Importin-8 (Ipo8), Mus musculus

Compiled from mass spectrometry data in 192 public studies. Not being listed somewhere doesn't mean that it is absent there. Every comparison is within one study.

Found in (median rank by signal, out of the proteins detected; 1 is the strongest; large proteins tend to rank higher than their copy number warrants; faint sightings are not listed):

  MII oocytes: #430 of 5200 (3 studies, 220 to 730)
  2-cell embryo: #300 of 1800 (2 studies, 180 to 420)
  late 2-cell embryo: #530 of 5200 (2 studies, 400 to 660)
  late 1-cell embryo: #550 of 5200 (2 studies, 460 to 640)
  1-cell embryo: #370 of 2000 (2 studies, 230 to 520)
  8-cell embryo: #460 of 1900 (4 studies, 220 to 960)
  4-cell embryo: #440 of 1700 (4 studies, 270 to 700)
  full-grown oocytes: #710 of 3800 (2 studies, 290 to 1100)
  oocytes and preimplantation embryos: #660 of 2600 (1 study)
  lens fiber cells: #670 of 2300 (1 study)
  mini-oocytes: #1200 of 6000 (1 study)
  metaphase II oocytes: #640 of 1600 (1 study)
  Y1 cells: #1100 of 3400 (1 study)
  morula: #960 of 2400 (4 studies, 590 to 1900)
  lens: #1200 of 3100 (2 studies, 930 to 1400)
  Ba/F3 cells: #1600 of 4900 (3 studies, 1300 to 1700)
  embryo: #1700 of 5400 (2 studies, 780 to 2700)
  embryo head: #2100 of 7400 (1 study)
  oocytes: #1500 of 3600 (5 studies, 1100 to 2200)
  B16-F10 cells: #2200 of 7400 (1 study)
  ML-1 cells: #2200 of 7000 (1 study)
  N9 microglia: #2100 of 6300 (1 study)
  somites: #2400 of 7500 (1 study)
  spinal cord macrophages: #2600 of 8400 (1 study)
  bone marrow inflammatory monocytes: #2500 of 6700 (1 study)
  anterior presomitic mesoderm: #2600 of 7500 (1 study)
  posterior presomitic mesoderm: #2700 of 7400 (1 study)
  head: #2400 of 5800 (1 study)
  small cell lung cancer cells: #2500 of 5700 (1 study)
  cortical astrocytes: #2600 of 6500 (1 study)
  B16 cells: #2500 of 5600 (1 study)
  gastruloids: #2400 of 5000 (1 study)
  NSC-34 cells: #2700 of 6300 (1 study)
  NIH-3T3 cells: #2600 of 5800 (4 studies, 1200 to 3100)
  E0771 cells: #2600 of 6000 (1 study)
  lung adenocarcinoma cells: #2600 of 5500 (1 study)
  Th2 cells: #3000 of 7200 (2 studies, 2800 to 3300)
  MutuDC cells: #2900 of 6400 (1 study)
  muscle stem cells: #2800 of 5800 (2 studies, 2400 to 3200)
  retinal progenitor cells: #2500 of 4700 (1 study)
  neural stem cells: #2900 of 6000 (2 studies, 1700 to 4000)
  activated B cells: #3300 of 7800 (2 studies, 3200 to 3400)
  spermatogonia: #3200 of 7300 (1 study)
  IMG microglial cells: #3300 of 7700 (2 studies, 2900 to 3800)
  MH22a cells: #3000 of 6300 (1 study)
  Pfa1 cells: #2500 of 4100 (1 study)
  cytotoxic T cells: #3200 of 6700 (4 studies, 2400 to 4000)
  B cells: #3200 of 6800 (2 studies, 2600 to 3900)
  embryonic stem cells: #2900 of 5300 (18 studies, middle half 2500 to 3100)
  AML cells: #3000 of 5600 (1 study)
  pluripotent stem cells: #3400 of 7000 (1 study)
  C2C12 cells: #3100 of 6100 (2 studies, 2800 to 3500)
  primary myoblasts: #3200 of 6000 (1 study)
  blood progenitor cells: #3700 of 8300 (1 study)
  blastocyst: #2900 of 5100 (2 studies, 2800 to 3100)
  primary neurons: #4000 of 9200 (1 study)
  spermatocytes: #3500 of 7000 (1 study)
  colon epithelial cells: #3300 of 6200 (2 studies, 2300 to 4400)
  LM3 cells: #3200 of 5800 (1 study)
  iKras PDAC cells: #3100 of 5100 (1 study)
  Neuro-2a cells: #3600 of 7200 (2 studies, 2000 to 5300)
  activated CD4+ T cells: #2900 of 4400 (1 study)
  spinal cord stem cell cultures: #3000 of 4900 (1 study)
  spinal cord neural stem cells: #3200 of 5400 (1 study)
  pancreatic islets: #4000 of 8500 (2 studies, 2600 to 5500)
  nucleus accumbens: #3200 of 5400 (1 study)
  bone marrow-derived macrophages: #3600 of 6500 (3 studies, 2800 to 4500)
  fibroblasts: #3500 of 6400 (2 studies, 3000 to 4100)
  neocortex: #3200 of 5100 (1 study)
  glomeruli: #4400 of 9700 (1 study)
  colon: #4200 of 8800 (3 studies, 3600 to 5400)
  RAW264.7 cells: #3400 of 5700 (2 studies, 2900 to 3900)
  embryonic fibroblasts: #3700 of 6900 (10 studies, middle half 2800 to 4200)
  striatum: #4100 of 8300 (2 studies, 3200 to 5100)
  bEnd.3 cells: #3300 of 5300 (2 studies, 3300 to 3400)
  J774A.1 cells: #3500 of 5900 (1 study)
  CD8+ T cells: #3800 of 6800 (9 studies, middle half 3000 to 4400)
  lymph node T cells: #3900 of 7000 (1 study)
  pancreatic cancer cells: #3900 of 7100 (1 study)
  pericytes: #3300 of 5000 (1 study)
  spleen: #4400 of 8600 (3 studies, 4200 to 5100)
  LLC cells: #3500 of 5500 (1 study)
  liver: #4000 of 7000 (15 studies, middle half 3700 to 4600)
  tenocytes: #3800 of 6200 (1 study)
  kidney: #4200 of 7500 (4 studies, 1400 to 6300)
  Hepa 1-6 cells: #4300 of 7800 (1 study)
  hepatocytes: #4300 of 7700 (2 studies, 3300 to 5300)
  CD4+ T cells: #4100 of 7100 (5 studies, 2100 to 5100)
  activated splenocytes: #3500 of 5000 (1 study)
  immortalized bone marrow-derived macrophages: #3700 of 5700 (2 studies, 3200 to 4200)
  pancreatic epithelial cells: #3600 of 5400 (1 study)
  mIMCD3 cells: #3700 of 5400 (1 study)
  microglia: #4200 of 7000 (3 studies, 3000 to 4900)
  paw skin: #4200 of 6900 (2 studies, 3500 to 4900)
  podocytes: #4400 of 7400 (1 study)
  femur: #4000 of 6200 (1 study)
  MIN6 cells: #4800 of 8300 (1 study)
  T cells: #4500 of 7400 (1 study)
  BV-2 cells: #4200 of 6100 (2 studies, 4100 to 4200)
  peritoneal macrophages: #4400 of 6800 (1 study)
  thymus: #4800 of 8000 (1 study)
  pancreas: #4900 of 7900 (1 study)
  dorsal root ganglion: #5200 of 8800 (2 studies, 4500 to 5800)
  testis: #5200 of 8900 (2 studies, 3800 to 6600)
  subcutaneous adipose tissue: #5200 of 8700 (1 study)
  thoracic aorta: #4900 of 7900 (1 study)
  retina: #4700 of 7300 (1 study)
  visceral adipose tissue: #5300 of 8700 (1 study)
  lung: #5300 of 8800 (4 studies, 5000 to 6600)
  brain: #4700 of 6900 (3 studies, 2500 to 6600)
  forebrain: #5100 of 7600 (1 study)
  brain endothelial cells: #5000 of 7200 (1 study)
  hippocampus: #5400 of 8400 (1 study)
  ovary: #5300 of 7900 (1 study)

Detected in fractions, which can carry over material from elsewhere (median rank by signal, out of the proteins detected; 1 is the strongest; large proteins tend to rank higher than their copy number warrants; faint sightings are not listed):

  bone marrow, cytoplasm: #2100 of 7300 (1 study)

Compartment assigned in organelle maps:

  cytoplasm: liver

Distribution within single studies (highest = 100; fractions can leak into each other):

  2-cell embryo 100, 1-cell embryo 80, 8-cell embryo 79, 4-cell embryo 78, down to germinal vesicle oocytes 26
  late 2-cell embryo 100, late 1-cell embryo 99, 4-cell embryo 98, MII oocytes 90, down to blastocyst 17
  fractions of neural stem cells: cytosol 100, whole 54, nucleus 11
  fractions of 4T1 cells: blebbisomes 100, large extracellular vesicles 82, small extracellular vesicles 55, 2800 g pellet 37

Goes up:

  primary B cells from mouse lymph nodes, activated in culture | LPS + IL-4 stimulation vs naive | 1.8× (n=3)
  primary B cells from mouse lymph nodes | activated vs naive | 2.7× (n=3)
  sorted CD45-intermediate B220-intermediate IgM-negative pro- and pre-B cell precursors from bone marrow of mice | leukemia with heterozygous mutant IL7R vs control pro/pre-B cells | 2.6× (n=3)
  sorted CD45-intermediate B220-intermediate IgM-negative pro- and pre-B cell precursors from bone marrow of mice | leukemia with homozygous mutant IL7R vs control pro/pre-B cells | 2.5× (n=3)
  CD8+ T cells from wild-type mice | CD3/CD28 stimulation for 48 h vs not stimulated, Foxk1 knockout | 1.7× (n=4)
  mouse embryonic fibroblasts and early iPSC colonies during reprogramming with Yamanaka factors | day 3 vs day 0 of reprogramming, CYLD-deficient | 1.7× (n=3)
  cultured early preimplantation embryos of mice | untreated culture for 12 h vs 0 h | 1.7× (n=2)
  mouse embryonic stem cells (E14TG2a) differentiated towards epiblast-like cells | 48 h of epiblast-like cell induction vs untreated | 1.6× (n=4)
  mouse embryonic stem cells (E14TG2a) differentiated towards epiblast-like cells | 72 h of epiblast-like cell induction vs untreated | 2.1× (n=4)
  mouse E14Tg2a embryonic stem cells | 2iL to serum/LIF for 7 days vs 2iL | 2× (n=3)
  mouse embryonic stem cell-derived gastruloids | 48 h vs 0 h | 1.9× (n=3)
  mouse embryonic stem cell-derived gastruloids | 72 h vs 0 h | 1.6× (n=3)
  mouse embryonic stem cell-derived gastruloids | 120 h vs 0 h | 1.8× (n=3)
  sorted male germ cells from mouse testis | round spermatids vs late diplotene spermatocytes | 1.8× (n=3)

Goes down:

  blastocysts from C57BL/6J female x PWK/PhJ male mice, cultured in vitro from 8-cell embryos vs full-grown oocytes of C57BL/6J female mice | blastocyst vs full-grown oocyte | 84× (n=2)
  C2C12 mouse myotubes | sorafenib vs DMSO | 4.4× (n=3)
  decellularized extracellular matrix of colon from mice | DSS colitis day 10 vs healthy | 2.1× (n=5)
  decellularized extracellular matrix of colon from mice | DSS colitis day 38 vs healthy | 3.2× (n=5)
  decellularized extracellular matrix of colon from mice | DSS colitis day 80 vs healthy | 3.7× (n=5)
  cultured early preimplantation embryos of mice | cycloheximide (12 h) vs untreated (12 h) | 1.5× (n=2)
  immortalized mouse embryonic fibroblasts | Clpp knockout vs control, both with non-targeting siRNA | 2× (n=3)
  primary hepatocytes isolated from mouse liver, cultured | Lrrc58 siRNA A vs scramble siRNA | 1.4× (n=5)
  kidney of C57BL/6J mice | 4 weeks vs 1 week of age | 1.9× (n=10)
  cultured primary mouse mast cells | IL-4 vs untreated | 2.1× (n=4)
  cultured primary mouse mast cells | IgE and IL-4 vs untreated | 2.7× (n=4)
  cultured primary mouse mast cells | IL-4 and IL-33 vs untreated | 1.8× (n=4)
  oocytes isolated from mouse ovaries | postnatal day 15 vs day 10 | 2.1× (n=6)
  mouse RAW264.7 macrophage cell line | IFN-γ and LPS (24 h) vs untreated | 2.2× (n=3, technical repeats)
  sorted male germ cells from mouse testis | zygotene vs leptotene spermatocytes | 5.1× (n=3)

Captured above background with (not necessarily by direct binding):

  biotinylated proteins captured from hippocampal CA1 pyramidal neurons of mice | Homer1 intrabody-TurboID vs control TurboID | 9× (n=4)

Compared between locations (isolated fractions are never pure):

  Mus musculus nuclear extract | kidney vs liver, ZT4 | 1.7× lower (n=3)
  Mus musculus nuclear extract | kidney vs liver, ZT7 | 2.2× lower (n=3)
  Mus musculus nuclear extract | lung vs liver, ZT7 | 2× lower (n=3)
  mouse neural stem cells | nucleus vs whole cell input | 4.9× lower (n=4)
  mouse neural stem cells | nucleus vs cytosol | 9.5× lower (n=4)

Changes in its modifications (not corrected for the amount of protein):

  S902 and/or S903 phosphorylation (Q7TMY7): mouse Ba/F3 pro-B cells expressing JAK2 V617F | Ybx1 shRNA knockdown vs non-targeting shRNA | 1.5× higher (n=4)